# GPLD1, Glycosyl-phosphatidylinositol-specific phospholipase D in Oryctolagus cuniculus

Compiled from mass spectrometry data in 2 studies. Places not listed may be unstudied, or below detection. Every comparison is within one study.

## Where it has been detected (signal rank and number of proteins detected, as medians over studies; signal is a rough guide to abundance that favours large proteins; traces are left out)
  heart left ventricle  rank 1800 of 4300 (1 study)

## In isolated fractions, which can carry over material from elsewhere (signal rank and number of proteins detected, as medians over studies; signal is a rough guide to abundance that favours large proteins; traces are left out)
  blood serum, depleted of abundant proteins (Oryctolagus cuniculus with Schistosoma japonicum)  rank 73 of 280 (1 study)
  blood serum, depleted of abundant proteins  rank 79 of 310 (1 study)